Arhgef6 Rho guanine nucleotide exchange factor 6 in Mus musculus [Q8K4I3]

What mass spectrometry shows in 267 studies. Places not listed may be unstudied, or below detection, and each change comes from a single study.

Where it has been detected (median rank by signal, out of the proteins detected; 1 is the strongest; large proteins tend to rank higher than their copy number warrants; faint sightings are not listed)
* activated CD4+ T cells | no. 500 of 4600 (2 studies, 430 to 580)
* T cells | no. 620 of 6100 (3 studies, 530 to 1300)
* bone marrow neutrophils | no. 550 of 3700 (4 studies, 420 to 1300)
* blood basophils | no. 580 of 3700 (1 study)
* activated splenocytes | no. 690 of 5000 (1 study)
* B cells | no. 760 of 6000 (3 studies, 550 to 1000)
* natural killer cells | no. 690 of 4600 (1 study)
* Th2 cells | no. 850 of 7200 (2 studies, 580 to 1100)
* lymph node T cells | no. 860 of 7000 (1 study)
* blood progenitor cells | no. 980 of 8300 (1 study)
* AML cells | no. 820 of 5600 (1 study)
* lung neutrophils | no. 710 of 4000 (2 studies, 640 to 780)
* γδT17 cells | no. 900 of 6100 (1 study)
* forearm bone | no. 950 of 6400 (1 study)
* spleen T cells | no. 700 of 3300 (1 study)
* femur | no. 960 of 6200 (1 study)
* N9 microglia | no. 1000 of 6300 (1 study)
* Th17 cells | no. 990 of 6000 (1 study)
* naive CD4+ T cells | no. 760 of 3500 (4 studies, 410 to 1200)
* spleen B cells | no. 1000 of 5900 (2 studies, 880 to 1100)
* pelvis | no. 1000 of 6100 (1 study)
* mast cells | no. 1100 of 6600 (1 study)
* blood myeloid cells | no. 1000 of 6000 (1 study)
* kidney glomerulus | no. 1300 of 8800 (1 study)
* peritoneal mast cells | no. 930 of 4700 (1 study)
* CD4+ T cells | no. 1100 of 6100 (9 studies, middle half 600 to 1500)
* naive CD8+ T cells | no. 970 of 4700 (2 studies, 860 to 1100)
* cytotoxic T cells | no. 1100 of 6600 (5 studies, 1000 to 1200)
* peritoneal exudate cells | no. 980 of 4700 (1 study)
* thymus | no. 1300 of 7800 (3 studies, 750 to 1800)
* lineage-negative bone marrow cells | no. 920 of 4000 (1 study)
* calvaria | no. 1000 of 4600 (1 study)
* spleen | no. 1200 of 6300 (12 studies, middle half 1100 to 2100)
* Hoxb8-derived neutrophils | no. 950 of 3900 (1 study)
* IMG microglial cells | no. 1500 of 7700 (2 studies, 940 to 2000)
* T-cell blasts | no. 1100 of 4100 (1 study)
* alveolar macrophages | no. 1100 of 4000 (1 study)
* MutuDC cells | no. 1500 of 6400 (1 study)
* microglia | no. 1400 of 6000 (9 studies, middle half 1100 to 1700)
* bone marrow monocytes | no. 1200 of 4100 (1 study)
* CD8+ T cells | no. 1500 of 6600 (12 studies, middle half 1400 to 1800)
* spinal cord macrophages | no. 1700 of 8400 (1 study)
* marginal zone B cells | no. 1300 of 4900 (1 study)
* splenic marginal zone B cells | no. 1300 of 4900 (1 study)
* activated B cells | no. 1700 of 7800 (2 studies, 1400 to 1900)
* preosteoclasts | no. 1400 of 5600 (1 study)
* bone marrow-derived macrophages | no. 1500 of 6100 (9 studies, middle half 1400 to 1900)
* bone marrow inflammatory monocytes | no. 1600 of 6700 (1 study)
* RAW264.7 cells | no. 1500 of 5300 (3 studies, 1300 to 2000)
* bone marrow pro/pre-B cells | no. 1300 of 4200 (1 study)
* preMegE bone marrow progenitors | no. 1400 of 4200 (1 study)
* splenic CD4+ T cells | no. 900 of 1700 (1 study)
* mesangial cells | no. 1300 of 3500 (1 study)
* glomeruli | no. 2300 of 9700 (1 study)
* dorsal root ganglion macrophages | no. 990 of 1900 (1 study)
* cultured microglia | no. 1900 of 7000 (1 study)
* bone marrow | no. 1600 of 4400 (4 studies, 1300 to 1800)
* Hoxb8-derived macrophages | no. 1500 of 4300 (1 study)
* activated T cells | no. 1100 of 2300 (1 study)
* Hoxb8 progenitor cells | no. 1700 of 4800 (1 study)
* peritoneal macrophages | no. 2000 of 6800 (1 study)
* synovial fluid | no. 1100 of 2000 (1 study)
* bone marrow-derived dendritic cells | no. 1500 of 3200 (1 study)
* Ba/F3 cells | no. 1800 of 4900 (1 study)
* hematopoietic progenitor cells | no. 2100 of 6600 (1 study)
* abscess interface (Mus musculus with Staphylococcus aureus) | no. 1200 of 2200 (1 study)
* NIH-3T3 cells | no. 2100 of 6200 (2 studies, 1000 to 3100)
* kidney abscess (Mus musculus with Staphylococcus aureus) | no. 1200 of 2100 (1 study)
* BV-2 cells | no. 2100 of 6200 (3 studies, 1300 to 3600)
* splenic red pulp macrophages | no. 2200 of 6400 (1 study)
* immortalized bone marrow-derived macrophages | no. 1900 of 4800 (4 studies, 1100 to 3000)
* thoracic aorta | no. 2500 of 7900 (1 study)
* gonadal white adipocytes | no. 2500 of 7600 (1 study)
* monocytic MDSCs | no. 1200 of 1900 (1 study)
* midbrain | no. 2000 of 5100 (1 study)
* osteoclasts | no. 1700 of 3400 (1 study)
* induced regulatory T cells | no. 1800 of 3800 (1 study)
* dorsal root ganglion | no. 2600 of 7600 (2 studies, 1700 to 3500)
* macrophages | no. 2200 of 5500 (2 studies, 2100 to 2300)
* quadriceps muscle | no. 2000 of 4200 (2 studies, 200 to 3700)
* preCFU-E bone marrow progenitors | no. 2100 of 4400 (1 study)
* spinal cord | no. 2300 of 5400 (2 studies, 1600 to 3000)
* diaphragm | no. 2400 of 6100 (1 study)
* liver-recruited macrophages | no. 2100 of 4600 (1 study)
* hippocampus | no. 2200 of 4800 (23 studies, middle half 1800 to 2600)
* colon | no. 2900 of 8200 (4 studies, 2200 to 4900)
* aorta | no. 2100 of 4200 (2 studies, 1300 to 3000)
* liver sinusoidal endothelial cells | no. 2600 of 6500 (1 study)
* cortical astrocytes | no. 2700 of 6500 (1 study)
* subcutaneous white adipose tissue | no. 2600 of 5900 (2 studies, 1600 to 3500)
* cortical GFP-negative cells | no. 2300 of 4700 (1 study)
* heart | no. 2600 of 5900 (7 studies, 2200 to 3600)
* lung | no. 2700 of 6300 (15 studies, middle half 2000 to 2900)
* liver endothelial cells | no. 2200 of 4100 (1 study)
* subcutaneous adipose tissue | no. 2700 of 6200 (2 studies, 2200 to 3300)
* testis | no. 2900 of 7200 (4 studies, 2800 to 4000)
* cerebrospinal fluid | no. 1900 of 2800 (1 study)
* visceral adipose tissue | no. 2800 of 6400 (2 studies, 2400 to 3300)
* nucleus accumbens | no. 2600 of 5400 (1 study)
* pre-B cells | no. 2000 of 3100 (1 study)
* olfactory bulb | no. 2600 of 5200 (2 studies, 2100 to 3100)
* muscle | no. 2200 of 3500 (1 study)
* lung tumor | no. 2800 of 5500 (1 study)
* skeletal muscle | no. 2500 of 4600 (5 studies, 600 to 3500)
* ovary | no. 3200 of 6900 (2 studies, 3000 to 3300)
* tendon | no. 2300 of 3600 (1 study)
* kidney | no. 3400 of 7700 (6 studies, 1200 to 5500)
* thalamus | no. 3800 of 8800 (1 study)
* right atrium | no. 3000 of 5500 (2 studies, 2500 to 3500)
* brain | no. 3400 of 6800 (14 studies, middle half 2600 to 4100)
* heart left ventricle | no. 3000 of 5100 (1 study)
* leukemia stem cells | no. 3200 of 6100 (2 studies, 640 to 5800)
* intestine | no. 2800 of 4500 (1 study)
* forebrain | no. 3600 of 7600 (1 study)
* left atrium | no. 3100 of 5300 (2 studies, 2600 to 3500)
* epididymal white adipose tissue | no. 3200 of 5500 (2 studies, 3000 to 3400)
* J774A.1 cells | no. 3400 of 5900 (1 study)
* prefrontal cortex | no. 3400 of 6200 (1 study)
* soleus muscle | no. 3100 of 5000 (2 studies, 3000 to 3200)
* striatum | no. 3800 of 7200 (4 studies, 2600 to 4100)
* liver | no. 3700 of 6800 (11 studies, middle half 2600 to 4600)
* immortalized macrophages | no. 3200 of 4900 (1 study)
* right ventricle | no. 3200 of 4900 (3 studies, 2600 to 3300)
* brown adipose tissue | no. 3400 of 5400 (4 studies, 2100 to 4200)
* embryonic stem cells | no. 3700 of 6400 (1 study)
* gonadal adipose tissue | no. 3700 of 6400 (1 study)
* left ventricle | no. 3400 of 4900 (4 studies, 2600 to 3600)
* fibroblasts | no. 4300 of 7900 (1 study)
* adipose tissue | no. 3900 of 6500 (1 study)
* small intestine | no. 4000 of 6900 (1 study)
* jejunum | no. 4400 of 7600 (2 studies, 3400 to 5500)
* cerebellum | no. 4300 of 6800 (2 studies, 3900 to 4700)
* hypothalamus | no. 4100 of 6300 (3 studies, 3500 to 4400)
* stomach | no. 4600 of 7700 (2 studies)
* cortical neurons | no. 5200 of 8600 (1 study)
* mammary xenograft tumor (Homo sapiens with Mus musculus) | no. 5100 of 8100 (1 study)
* glomerulus | no. 4800 of 7200 (2 studies, 4200 to 5500)
* brain endothelial cells | no. 5000 of 7200 (1 study)
* cerebral cortex | no. 5500 of 8600 (1 study)

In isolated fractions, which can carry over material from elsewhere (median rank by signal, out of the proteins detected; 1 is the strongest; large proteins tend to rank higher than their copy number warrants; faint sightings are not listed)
* RAW264.7 cells, phagosomes | no. 520 of 2800 (1 study)
* bone marrow neutrophils, neutrophil extracellular traps | no. 730 of 4600 (1 study)
* bone marrow, cytoplasm | no. 970 of 7300 (1 study)
* bone marrow neutrophils, neutrophil extracellular traps (Mus musculus with SFTS virus) | no. 1000 of 4200 (1 study)

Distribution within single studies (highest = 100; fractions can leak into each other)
* mesangial cells 100, glomerular endothelial cells 10
* thymus 100, spleen 87, lung 10
* microglia 100, cultured microglia 83, BV-2 cells 22
* bone marrow 100, spleen 66, lung 56, subcutaneous white adipose tissue 41, down to kidney 17
* hippocampus 100, septum 71, olfactory bulb 54, tectum 48, down to frontal cortex 30

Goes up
* leukemia with heterozygous mutant IL7R vs control pro/pre-B cells — sorted CD45-intermediate B220-intermediate IgM-negative pro- and pre-B cell precursors from bone marrow of mice — 1.6x (n=3)
* 4 weeks vs 1 week of age — brain of C57BL/6J mice — 2.3x (n=9)
* high-fat diet vs normal chow diet — interscapular brown adipose tissue of mice — 1.5x (n=4)
* Lsd1 knockout vs wild type — mouse CCE embryonic stem cells — 1.4x (n=4)
* day 4 neutrophils vs day 0 progenitors, control cells — neutrophils differentiated from mouse Hoxb8 cells for 4 days vs mouse Hoxb8 cell-derived progenitors, before differentiation — 2.5x (n=3)
* LPS (24 h) vs untreated, in MARCKS knockout cells — immortalized mouse macrophages with CRISPR MARCKS knockout — 2.4x (n=3)
* liver-specific Uox knockout vs control — kidney of mice with hepatocyte-specific Uox deletion and control mice — 1.5x (n=6)
* Slc6a6 (TauT) knockout vs wild type — Lin-negative leukemia stem cells sorted from spleens of leukemic mice — 3.1x (n=5)
* CDAHFD vs regular chow — liver of mice — 1.7x (n=6)
* hepatocyte-specific Atg7 knockout vs control — cytoplasmic fraction of livers from 3-month-old C57BL/6 mice — 3.4x
* monocytic MDSC vs TAM — purified monocytic myeloid-derived suppressor cells differentiated ex vivo from bone marrow of C57BL/6 mice vs ex vivo differentiated bone marrow-derived myeloid cells of C57BL/6 mice cultured in B16F0-MCSF conditioned medium — 11x (n=3)
* cerulein-induced acute pancreatitis vs sham — pancreas of mice — 2x (n=6)
* imiquimod with vehicle gel vs vehicle gel only — back skin of adult mice — 1.7x (n=6)
* 4 weeks vs 1 week of age — spleen of C57BL/6J mice — 2.2x (n=10)
* high-fat diet vs control diet — visceral white adipose tissue of adult male C57BL/6 mice — 1.6x (n=6)

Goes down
* LPS + IL-4 stimulation vs naive — primary B cells from mouse lymph nodes, activated in culture — 2x (n=3)
* activated vs naive — primary B cells from mouse lymph nodes — 1.6x (n=3)
* anti-CD40 + IL-4 (40 h) vs naive — B cells purified from lymph nodes of adult C57BL/6 mice — 1.6x (n=3)
* anti-IgM + anti-CD40 + IL-4 (40 h) vs naive — B cells purified from lymph nodes of adult C57BL/6 mice — 2x (n=3)
* anti-IgM + IL-4 (40 h) vs naive — B cells purified from lymph nodes of adult C57BL/6 mice — 1.7x (n=3)
* CD3/CD28 activation for 24 h vs non-stimulated, empty vector — primary CD4+ T cells from mice transduced with an empty vector — 1.6x (n=4)
* CD3/CD28 activation for 48 h vs non-stimulated, empty vector — primary CD4+ T cells from mice transduced with an empty vector — 2x (n=4)
* CD3/CD28 stimulation for 48 h vs not stimulated, Foxk1 knockout — CD8+ T cells from wild-type mice — 2.3x (n=4)
* wild-type LSD1 rescue vs Lsd1 knockout — mouse CCE embryonic stem cells — 1.4x (n=4)
* catalytic-mutant LSD1 (A540E/K662A) rescue vs Lsd1 knockout — mouse CCE embryonic stem cells — 1.3x (n=4)
* AML1-ETO-driven vs MLL-AF9-driven leukemia — leukemia stem cell-enriched GFP+Kit+ bone marrow cells from mice transplanted with LSK cells transduced with an oncogene — 1.9x (n=4)
* LPS (100 ng/ml, 24 h) vs untrained — macrophages differentiated in culture from mouse Hoxb8 progenitors with M-CSF — 1.6x (n=4)
* poly(I:C) (10 µg/ml, 24 h) vs untrained — macrophages differentiated in culture from mouse Hoxb8 progenitors with M-CSF — 1.6x (n=4)
* IFN-γ activation vs resting — phagosomes isolated from RAW264.7 mouse macrophages — 2.9x (n=3)
* Pkp2 conditional knockout vs control — right ventricle of mice — 1.9x (n=5)
* Mov10l1 conditional knockout vs littermate control — testes of adult mice — 6.5x (n=5)
* NHWD870 (4 mg/kg, 3 weeks) vs untreated — testis of six-week-old male C57 mice — 1.5x (n=3)

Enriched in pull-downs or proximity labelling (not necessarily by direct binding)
* HA-IKZF1 wild-type pull-down vs control cells pull-down — anti-HA pull-downs from mouse B3 pre-B cells — 15x (n=3)
* CD5-OST pull-down vs wild-type control pull-down, anti-CD3 and anti-CD4 stimulation for 30 s — Strep-Tactin pull-downs from short-term expanded primary CD4+ T cells of mice — 3.5x (n=3)
* CD5-OST pull-down vs wild-type control pull-down, anti-CD3 and anti-CD4 stimulation for 120 s — Strep-Tactin pull-downs from short-term expanded primary CD4+ T cells of mice — quantified only in CD5 120 s (n=3)

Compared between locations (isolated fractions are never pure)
* hippocampus vs cerebral cortex — Mus musculus — 3.3x higher (n=16)
* kidney vs brain — Mus musculus — 1.3x lower (n=2)
* liver vs brain — Mus musculus — 1.7x lower (n=2)
* lung vs liver, ZT7 — Mus musculus nuclear extract — 2.4x higher (n=3)
* lung vs liver, ZT10 — Mus musculus nuclear extract — 3.5x higher (n=3)
* mesangial cells vs endothelial cells — Mus musculus — 10x higher (n=5)
* preCFU-E vs preMegE, both wild type — Mus musculus — 2.2x lower (n=3)
* exosomes vs parental cell lysate — Mus musculus T-cell blasts — 7.5x lower (n=3)
* exosomes vs parental cell lysate — Mus musculus T-cell blasts — 3.8x lower (n=3)

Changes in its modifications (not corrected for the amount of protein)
* S219 phosphorylation (Q8K4I3): ruxolitinib and EPO vs EPO alone, wild-type JAK2 — mouse Ba/F3 pro-B cells expressing JAK2 — 5.9x higher (n=4)
* S224 phosphorylation (Q8K4I3): EPO vs untreated, wild-type JAK2 — mouse Ba/F3 pro-B cells expressing JAK2 — 2.3x higher (n=4)
* S224 phosphorylation (Q8K4I3): ruxolitinib and EPO vs EPO alone, wild-type JAK2 — mouse Ba/F3 pro-B cells expressing JAK2 — 1.8x lower (n=4)
* S224 phosphorylation (Q8K4I3): HBSS starvation (1 h) vs fed DMEM, in ULK1-re-expressing cells — ULK1/ULK2 double knockout mouse embryonic fibroblasts — 1.9x lower (n=5)
* S487 phosphorylation (Q8K4I3): dexamethasone vs untreated, both insulin-stimulated — mouse 3T3-L1 adipocytes differentiated in culture — 1.9x lower (n=4)
* S487 phosphorylation (Q8K4I3): Ybx1 shRNA knockdown vs non-targeting shRNA — mouse Ba/F3 pro-B cells expressing JAK2 V617F — 2x lower (n=4)
* S487 phosphorylation (Q8K4I3): HBSS starvation (1 h) vs fed DMEM, in ULK1-re-expressing cells — ULK1/ULK2 double knockout mouse embryonic fibroblasts — 2.7x lower (n=5)
* S612 phosphorylation (Q8K4I3): TrkC D240A;D242A knock-in vs wild type — cortex of 4-6 week-old mice — 1.4x higher (n=4)
* S639 phosphorylation (Q8K4I3): JAK2 V617F vs wild-type JAK2, both untreated — mouse Ba/F3 pro-B cells expressing JAK2 — quantified only in V617F untreated (n=4)
* S639 phosphorylation (Q8K4I3): ruxolitinib and EPO vs EPO alone, wild-type JAK2 — mouse Ba/F3 pro-B cells expressing JAK2 — quantified only in WT RUX+EPO (n=4)
* S639 phosphorylation (Q8K4I3): Ybx1 shRNA knockdown vs non-targeting shRNA — mouse Ba/F3 pro-B cells expressing JAK2 V617F — 2.6x lower (n=4)
* S639 phosphorylation (Q8K4I3): pilocarpine-induced status epilepticus vs mock treatment, both 4 h after, diazepam given to both — hippocampus of adult male C57BL/6N mice — 1.4x lower (n=4)
* S639 phosphorylation (Q8K4I3): compound 258 (2 h) vs vehicle (2 h) — muscle bundles of mice — 2.5x higher (n=5)
* S639 phosphorylation (Q8K4I3): compound 258 (30 min) vs vehicle (30 min) — muscle bundles of mice — 2.1x higher (n=5)
* S679 phosphorylation (Q8K4I3): insulin (100 nM, 10 min) vs no insulin, in MPQ-treated cells — mouse 3T3-L1 adipocytes differentiated in culture — 2x lower (n=4)
* S679 phosphorylation (Q8K4I3): quizartinib (1.5 h) vs untreated — mouse Ba/F3 cells expressing FLT3-ITD with the insertion in the juxtamembrane domain — 3.4x higher (n=4)
* S679 phosphorylation (Q8K4I3): compound 258 (2 h) vs vehicle (2 h) — muscle bundles of mice — 2.7x higher (n=5)
* S679 phosphorylation (Q8K4I3): compound 258 (30 min) vs vehicle (30 min) — muscle bundles of mice — 2.2x higher (n=5)
* S698 phosphorylation (Q8K4I3): quizartinib (24 h) vs untreated — mouse Ba/F3 cells expressing FLT3-ITD with the insertion in the juxtamembrane domain — 1.6x higher (n=4)
* T649 phosphorylation (Q8K4I3): dexamethasone vs untreated, both insulin-stimulated — mouse 3T3-L1 adipocytes differentiated in culture — 1.5x higher (n=4)